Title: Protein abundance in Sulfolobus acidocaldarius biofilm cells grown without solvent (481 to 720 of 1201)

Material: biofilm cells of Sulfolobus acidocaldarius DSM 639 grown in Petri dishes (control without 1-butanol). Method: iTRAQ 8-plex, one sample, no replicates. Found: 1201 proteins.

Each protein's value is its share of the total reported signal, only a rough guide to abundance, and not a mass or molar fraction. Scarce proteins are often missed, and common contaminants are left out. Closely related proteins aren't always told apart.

gene,accession,protein name,share (%)
Saci_0089,Q4JCG3,MEMO1 family protein Saci_0089,0.061
Saci_2297,Q4J6J9,Pirin-related protein,0.061
Saci_1480,Q4J8S7,Xaa-Pro dipeptidase,0.06
Saci_1157,Q4J9M6,Uncharacterized protein,0.06
Saci_2217,Q4J6S9,glutaryl-CoA dehydrogenase (ETF),0.059
Saci_0046,Q4JCK3,Nucleotide-binding protein bps2,0.059
rpo10,P39472,DNA-directed RNA polymerase subunit Rpo10,0.059
Saci_0824,Q4JAI8,DUF2208 domain-containing membrane protein,0.059
rpl32e,O05638,Large ribosomal subunit protein eL32,0.058
Saci_0334,Q4JBS9,heterodisulfide reductase,0.058
Saci_1473,Q4J8T6,DsrE/DsrF/DrsH-like family peroxiredoxin,0.058
Saci_1669,Q4J8A2,MFS family permease,0.058
Saci_0783,Q4JAM3,NAD(FAD)-dependent dehydrogenase,0.058
Saci_1103,Q4J9S5,4-hydroxybutanoyl-CoA dehydratase/vinylacetyl-CoA DELTA-isomerase,0.058
rps3ae,Q4JB17,Small ribosomal subunit protein eS1,0.057
Saci_0240,Q4JC22,radical SAM protein,0.057
tfs,Q07271,Transcription factor S,0.057
Saci_1086,Q4J9T7,succinate-hydroxymethylglutarate CoA-transferase,0.056
secY,P49978,Protein translocase subunit SecY,0.056
Saci_1975,Q4J7F3,site-specific DNA-methyltransferase (cytosine-N4-specific),0.056
Saci_2143,Q4J6Z6,4-hydroxybutanoyl-CoA dehydratase/vinylacetyl-CoA DELTA-isomerase,0.056
Saci_0887,Q4JAC8,Universal stress protein A,0.056
Saci_0038,Q4JCL1,"1,4-dihydroxy-6-naphtoate synthase",0.056
Saci_1338,Q4J952,"ABC-type multidrug transport system, permease component",0.056
rgy1,Q08582,Reverse gyrase 1,0.056
psmB1,Q4JAY3,Proteasome subunit beta 1,0.055
Saci_0361,Q4JBQ2,"glutaminyl-tRNA synthase (glutamine-hydrolysing), subunit A",0.055
rps27ae,Q4JAG0,Small ribosomal subunit protein eS31,0.055
Saci_0326,Q4JBT7,"Heterodisulfide reductase, subunit C",0.055
Saci_1614,Q4J8F5,phosphoribosylformylglycinamidine cyclo-ligase,0.054
pyrC,O08357,Dihydroorotase,0.054
Saci_0395,Q4JBL8,precorrin-2 C20-methyl transferase,0.054
Saci_2227,Q4J6R7,peroxiredoxin,0.054
Saci_0971,Q4JA47,Cystathionine beta-lyase/cystathionine gamma-synthase,0.054
Saci_0911,Q4JAA6,acrylyl-CoA reductase (NADPH),0.054
rpo4,Q4JB12,DNA-directed RNA polymerase subunit Rpo4,0.054
Saci_1778,Q4J7Z7,acyl-CoA dehydrogenase,0.053
Saci_1632,Q4J8D6,Pyruvate-formate lyase-activating enzyme,0.053
Saci_0624,Q4JB13,DUF655 domain-containing protein,0.053
Saci_0244,Q4JC18,Methylisocitrate lyase,0.053
gds,P39464,Geranylgeranyl diphosphate synthase,0.052
flpA,Q9P9M0,Fibrillarin-like rRNA/tRNA 2'-O-methyltransferase,0.052
Saci_1641,Q4J8C9,biotin-[acetyl-CoA-carboxylase] ligase,0.052
htpX2,Q4JBJ9,Protease HtpX homolog 2,0.052
Saci_1315,Q4J979,"DNA topoisomerase VI (ATP-hydrolysing), subunit B",0.052
Saci_2273,Q4J6M2,Fe-S oxidoreductase subunit,0.052
hisS,Q4JAY2,Histidine--tRNA ligase,0.051
Saci_0264,Q4JBZ9,CopG family transcriptional regulator,0.051
hel308,Q4JC00,ATP-dependent DNA helicase Hel308,0.051
Saci_1195,Q4J9I8,2-iminobutanoate/2-iminopropanoate deaminase,0.051
Saci_0357,Q4JBQ6,DUF1059 domain-containing protein,0.051
Saci_0005,Q4JCP4,Conserved protein,0.051
Saci_1015,Q4JA08,Xaa-Pro dipeptidase,0.051
pyrI,P74766,Aspartate carbamoyltransferase regulatory chain,0.051
pcn1,Q4JAI6,DNA polymerase sliding clamp 1,0.05
Saci_1447,Q4J8W0,"ATPase, AAA+ superfamily fused to HTH and PD-(DE)xK endonuclease domains",0.05
Saci_1243,Q4J9E1,Conserved protein,0.05
cdvA,Q4J923,Cell division protein A,0.05
glyA,Q4J937,Serine hydroxymethyltransferase,0.05
carB,Q4J8E8,Carbamoyl phosphate synthase large chain,0.05
Saci_0861,Q4JAF1,Conserved Crenarchaeal protein,0.05
Saci_1692,Q4J881,Heavy-metal-associated domain,0.05
rpl14e,Q4JAJ9,Large ribosomal subunit protein eL14,0.049
Saci_1072,Q4J9V1,cytosine deaminase,0.049
ribH,Q4JAJ2,"6,7-dimethyl-8-ribityllumazine synthase",0.049
Saci_0900,Q4JAB7,"DNA helicase, MCM family",0.049
Saci_1257,Q4J9C8,Acyl-CoA thioesterase FadM,0.049
Saci_1386,Q4J911,HSP20-like chaperone,0.049
pyrE,O08359,Orotate phosphoribosyltransferase,0.049
Saci_2114,Q4J723,"DNA-binding transcriptional regulator, Lrp family",0.049
Saci_1864,Q4J7R1,CRISPR-associated endoribonuclease Cas6,0.049
Saci_1383,Q4J914,aminomethyltransferase,0.049
Saci_2282,Q4J6L4,MFS family permease,0.049
Saci_1114,Q4J9R4,3-oxoadipyl-CoA thiolase,0.049
pfdB,Q4JB32,Prefoldin subunit beta,0.049
Saci_1865,Q4J7Q9,Glycosyl transferase family 2,0.048
Saci_0459,Q4JBG0,N-alpha-acetyltransferase,0.048
Saci_1491,Q4J8S6,NAD(FAD)-dependent dehydrogenase,0.048
Saci_0130,Q4JCC6,sulfurtransferase TusA family protein,0.048
Saci_0618,Q4JB19,50S ribosome-binding GTPase,0.048
Saci_1253,Q4J9D1,Metal-dependent hydrolase of the beta-lactamase superfamily II,0.048
Saci_2229,Q4J6R6,"indolepyruvate ferredoxin oxidoreductase, subunit A",0.047
Saci_0198,Q4JC62,thioredoxin domain-containing protein,0.047
Saci_0211,Q4JC49,carbon-nitrogen hydrolase family protein,0.046
Saci_0913,Q4JAA4,Conserved protein,0.046
Saci_0892,Q4JAC5,UPF0148 protein Saci_0892,0.046
Saci_1724,Q4J847,peptidase M61,0.046
hemL,Q4JAM7,"Glutamate-1-semialdehyde 2,1-aminomutase",0.046
Saci_1808,Q4J7W6,PIN domain-containing protein,0.046
Saci_1348,Q4J957,30S ribosomal protein S30e,0.046
Saci_0926,Q4JA91,Alkaline phosphatase-like protein,0.046
Saci_1259,Q4J9C5,mannose-1-phosphate guanylyltransferase,0.046
Saci_1518,Q4J8P4,Phosphoglycolate phosphatase,0.046
rpl30e,P11522,Large ribosomal subunit protein eL30,0.046
Saci_1862,Q4J7R2,Heme-degrading monooxygenase HmoA and related ABM domain proteins,0.046
Saci_2062,Q4J776,acetate-CoA ligase,0.046
leuD,Q4JC10,3-isopropylmalate dehydratase small subunit,0.046
Saci_0145,Q4JCB3,Hotdog acyl-CoA thioesterase,0.046
Saci_0387,Q4JBM6,thioredoxin-like selenoprotein,0.046
Saci_1691,Q4J882,membrane dipeptidase,0.045
Saci_1011,Q4JA13,mannosyltransferase subunit 1,0.045
Saci_0805,Q4JAK4,Conserved Crenarchaeal protein,0.045
eif1a,Q4JA54,Translation initiation factor 1A,0.045
gatE,Q4J945,Glutamyl-tRNA(Gln) amidotransferase subunit E,0.045
Saci_0193,Q4JC67,thioredoxin-like protein,0.045
Saci_0435,Q4JBI2,HerA helicase,0.045
Saci_1943,Q4J7I5,MFS family pentose transporter,0.045
Saci_1275,Q4J9B3,protein-synthesizing GTPase (translation initiation factor 2 subunit alpha),0.045
Saci_2232,Q4J6R3,acetyl-CoA C-acetyltransferase,0.044
Saci_0158,Q4JCA0,NADP-retinol dehydrogenase,0.044
Saci_0713,Q4JAT7,threonine ammonia-lyase,0.044
Saci_2292,Q4J6K5,Rubrerythrin,0.044
Saci_1362,Q4J933,Hydroxymethylglutaryl-CoA synthase,0.044
Saci_0180,Q4JC80,transketolase,0.044
Saci_0293,Q4JBX0,4Fe-4S ferredoxin-type iron-sulfur binding protein,0.044
Saci_1869,Q4J7Q7,non-specific serine/threonine protein kinase,0.044
Saci_2250,Q4J6P4,"Pyruvate/ketoisovalerate oxidoreductase, subunit C",0.044
Saci_2128,Q4J704,L-aminopeptidase/D-esterase,0.044
Saci_0317,Q4JBU6,ferredoxin-like protein,0.044
Saci_2021,Q4J7B4,CHAD domain,0.043
Saci_2036,Q4J799,dihydropyrimidinase,0.043
Saci_2244,Q4J6Q1,Metal-dependent amidohydrolase,0.043
pyrD,O08358,"Dihydroorotate dehydrogenase B (NAD(+)), catalytic subunit",0.043
Saci_1476,Q4J8T3,Conserved protein,0.043
Saci_0560,Q4JB74,metal-dependent hydrolase,0.043
Saci_0174,Q4JC86,Exosome complex component,0.042
thyX,Q4J6F2,Flavin-dependent thymidylate synthase,0.042
Saci_1363,Q4J932,Arginine decarboxylase proenzyme,0.042
rps14,O05635,Small ribosomal subunit protein uS14,0.042
cbiT,Q4JBL7,Probable cobalt-precorrin-6B C(15)-methyltransferase (decarboxylating),0.042
Saci_1720,Q4J852,DUF72 domain-containing sugar isomerase related protein,0.042
Saci_1792,Q4J7Y3,(R)-specific secondary alcohol dehydrogenase,0.042
Saci_1612,Q4J8F6,amidophosphoribosyltransferase,0.042
rpl18a,P38613,Large ribosomal subunit protein eL20,0.042
Saci_2226,Q4J6R9,Carbon monoxide dehydrogenase subunit G,0.041
bgaS,P14288,Beta-galactosidase,0.041
Saci_1739,Q4J837,aminocarboxymuconate-semialdehyde decarboxylase,0.041
Saci_0091,Q4JCG1,isopentenyl-diphosphate DELTA-isomerase,0.041
Saci_1604,Q4J8G3,7-carboxy-7-deazaguanine synthase,0.041
Saci_0079,Q4JCH3,phosphoribosylformylglycinamidine cyclo-ligase,0.041
Saci_0345,Q4JBR8,lipoate-protein ligase,0.041
Saci_2184,Q4J6W1,DUF488 domain-containing protein,0.04
Saci_1966,Q4J7G2,long-chain-fatty-acid-CoA ligase,0.04
speH,Q4J8J9,S-adenosylmethionine decarboxylase proenzyme,0.04
Saci_0365,Q4JBP8,Conserved protein,0.04
Saci_2019,Q4J7B6,dTMP kinase,0.04
Saci_0379,Q4JBN4,Conserved Archaeal protein,0.04
Saci_2063,Q4J774,3-hydroxypropionyl-CoA dehydratase,0.04
Saci_0355,Q4JBQ8,AsnC family transcriptional regulator,0.04
Saci_0078,Q4JCH4,thiamine phosphate synthase,0.04
Saci_1502,Q4J8Q8,"Predicted transcriptional regulator, contains C-terminal CBS domains",0.04
Saci_2117,Q4J719,"glyceraldehyde dehydrogenase (FAD-containing), large chain",0.04
Saci_0637,Q4JB03,site-specific integrase,0.039
Saci_0044,Q4JCK5,CBS domain-containing protein,0.039
zfx,P00219,Zinc-containing ferredoxin,0.039
Saci_1705,Q4J871,dTDP-4-dehydrorhamnose reductase,0.039
Saci_1040,Q4J9Y2,Uncharacterized protein,0.039
Saci_1113,Q4J9R5,acyl-CoA dehydrogenase,0.039
Saci_1137,Q4J9P1,acetolactate synthase,0.039
Saci_0136,Q4JCC0,dihydrolipoyl dehydrogenase,0.039
Saci_2171,Q4J6X1,DUF3211 domain-containing protein,0.039
Saci_1667,Q4J8A4,Lactate utilization protein B,0.039
queC,Q4JBY3,7-cyano-7-deazaguanine synthase,0.038
Saci_0940,Q4JA78,2-isopropylmalate synthase,0.038
Saci_0386,Q4JBM7,Conserved protein,0.038
Saci_0966,Q4JA52,"rRNA processing protein Krr1/Pno1, contains KH domain",0.038
Saci_1488,Q4J8R5,Putative gamma carbonic anhydrase,0.038
Saci_0330,Q4JBT3,Sulfurtransferase TusA&TusA-like protein,0.038
Saci_2154,Q4J6Y3,malate dehydrogenase (oxaloacetate-decarboxylating) (NADP+),0.038
Saci_0953,Q4JA65,Bifunctional hydroxymethylpyrimidine/phosphomethylpyrimidine kinase,0.038
Saci_2132,Q4J700,N-carbamoyl-L-amino-acid hydrolase,0.037
Saci_1827,Q4J7U8,"alpha,alpha-trehalose synthase",0.037
Saci_0999,Q4JA21,Peptide chain release factor subunit 1,0.037
Saci_0277,Q4JBY6,UPF0282 protein Saci_0277,0.037
Saci_0394,Q4JBL9,cobalt-precorrin-4 methyltransferase,0.037
Saci_0483,Q4JBE0,MarR family transcriptional regulator,0.037
Saci_1337,Q4J953,Ribosome associated protein L46A,0.037
tgtA,Q4JAY6,tRNA-guanine(15) transglycosylase,0.036
Saci_1360,Q4J935,"DNA binding protein, possible acyl-CoA-binding",0.036
Saci_2224,Q4J6S2,succinate semialdehyde reductase (NADPH),0.036
Saci_1241,Q4J9E3,HGG motif-containing thioesterase,0.036
Saci_2225,Q4J6S0,long-chain-fatty- acid-CoA ligase,0.036
Saci_0336,Q4JBS7,DsrEFH-like family protein,0.036
Saci_1118,Q4J9Q8,glycerol-3-phosphate dehydrogenase,0.036
Saci_0848,Q4JAG4,NADP-dependent oxidoreductase,0.036
rps3,Q4JB46,Small ribosomal subunit protein uS3,0.036
Saci_0844,Q4JAG8,tRNA (adenine57-N1/adenine58-N1)-methyltransferase,0.036
Saci_1658,Q4J8B3,AsnC-type transcription regulator,0.036
Saci_1209,Q4J9H5,von Willebrand factor type A domain-containing protein,0.036
Saci_1198,Q4J9I5,"glucan 1,4-alpha-glucosidase",0.036
Saci_2037,Q4J798,DUF917 domain-containing protein,0.035
Saci_1304,Q4J989,Homocitrate synthase,0.035
moaC,Q4JAB2,Probable cyclic pyranopterin monophosphate synthase,0.035
Saci_0651,Q4JAZ4,DNA (cytosine-5-)- methyltransferase,0.035
Saci_0479,Q4JBE4,Winged helix-like transcriptional regulator,0.035
Saci_1334,Q4J962,diphthine synthase,0.035
Saci_0329,Q4JBT4,"Heterodisulfide reductase, subunit B",0.035
Saci_0305,Q4JBV8,Selenium-binding protein,0.035
Saci_1189,Q4J9J4,"CO dehydrogenase flavoprotein-like, FAD-binding, subdomain 2",0.035
Saci_0426,Q4JBJ0,Conserved protein,0.034
Saci_1622,Q4J8E6,Predicted RNA-binding protein of the translin family,0.034
Saci_0300,Q4JBW3,Nicotinamide-nucleotide adenylyltransferase 1,0.034
Saci_1108,Q4J9S0,acyl-CoA dehydrogenase,0.034
eno,Q4J920,Enolase,0.034
Saci_0449,Q4JBG8,Protein containing HTH domain of resolvase family,0.034
Saci_0248,Q4JC14,UPF0310 protein,0.034
Saci_0025,Q4JCM4,acetate-CoA ligase (ADP-forming),0.034
Saci_0237,Q4JC25,Putative metalloprotease TldD/PmbA,0.034
Saci_2130,Q4J702,short-chain NAD(H)-dependent dehydrogenase/reductase,0.034
Saci_2252,Q4J6P3,"Pyruvate/ketoisovalerate oxidoreductase, subunit A",0.034
Saci_1016,Q4JA06,histone deacetylase,0.034
Saci_0226,Q4JC34,2-dehydro-3-deoxyglucono/galactono-kinase,0.033
Saci_0489,Q4JBD4,MarR family transcriptional regulator,0.033
Saci_2131,Q4J701,acetylornithine deacetylase,0.033
Saci_1277,Q4J9B2,50S ribosomal protein L44e,0.033
Saci_1653,Q4J8B8,Armadillo-like helical protein,0.033
Saci_1208,Q4J9H6,DSBA-like thioredoxin domain,0.033
Saci_0512,Q4JBB1,Conserved conjugative plasmid protein,0.033
Saci_0062,Q4JCI8,methylmalonyl-CoA mutase,0.033
Saci_1678,Q4J893,Sulfurtransferase TusA,0.033
Saci_2205,Q4J6T9,acrylyl-CoA reductase (NADPH),0.033
Saci_0944,Q4JA74,AsnC family transcriptional regulator,0.033
Saci_0771,Q4JAN5,Zn-ribbon RNA-binding protein with a function in translation,0.033
Saci_0261,Q4JC02,acetyl-CoA carboxylase biotinyl domain,0.032
Saci_0032,Q4JCL7,RNA-binding protein,0.032
Saci_1240,Q4J9E4,NAD(P)/FAD-dependent oxidoreductase,0.032
cobB,Q4JBN2,NAD-dependent protein deacetylase,0.032
Saci_1390,Q4J907,FeS cluster assembly protein SufD,0.032
Saci_0210,Q4JC50,Conserved protein,0.032
cdvB2,Q4J8Y4,Cell division protein B2,0.032
Saci_0650,Q4JAZ5,RecB-family nuclease,0.032
Saci_0257,Q4JC05,ABC transporter ATP-binding protein,0.032
Saci_1112,Q4J9R6,R2-like ligand binding oxidase,0.032
Saci_2254,Q4J6P1,"Aldo/keto reductase, related to diketogulonate reductase",0.032
Saci_1111,Q4J9R7,3-(methylthio)propionyl-CoA ligase,0.032
Saci_0968,Q4JA50,DUF1152 domain-containing protein,0.032
Saci_0339,Q4JBS4,Conserved protein,0.031
Saci_0832,Q4JAI0,protein-synthesizing GTPase (Translation initiation factor 2 subunit gamma),0.031
Saci_1492,Q4J8S8,Predicted periplasmic solute-binding protein,0.031
Saci_2126,Q4J706,alcohol dehydrogenase,0.031